## Akkermansia muciniphila clpX ATP-dependent Clp protease ATP-binding subunit ClpX [B2UQZ1]

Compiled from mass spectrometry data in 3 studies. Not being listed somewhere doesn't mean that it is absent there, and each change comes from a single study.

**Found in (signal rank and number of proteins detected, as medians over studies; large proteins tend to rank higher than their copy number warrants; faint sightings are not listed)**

cultured cells; #390 of 1400 (2 studies, 350 to 440)

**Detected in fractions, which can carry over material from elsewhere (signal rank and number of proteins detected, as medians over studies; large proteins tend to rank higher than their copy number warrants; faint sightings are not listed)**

cultured cells, extracellular vesicles; #120 of 1200 (1 study)

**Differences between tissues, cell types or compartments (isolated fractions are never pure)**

extracellular vesicles vs EV-free supernatant, in secreted fractions of Akkermansia muciniphila culture medium: 11-fold higher (n=3)